# Sus scrofa SLC25A23 – Solute carrier family 25 member 23

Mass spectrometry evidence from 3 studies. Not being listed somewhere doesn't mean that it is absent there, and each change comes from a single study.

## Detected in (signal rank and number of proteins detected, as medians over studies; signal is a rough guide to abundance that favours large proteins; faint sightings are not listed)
- cecum | no. 810 of 3500 (1 study)
- caudate nucleus | no. 2200 of 5100 (1 study)
- pancreatic ductal organoids | no. 3400 of 8300 (1 study)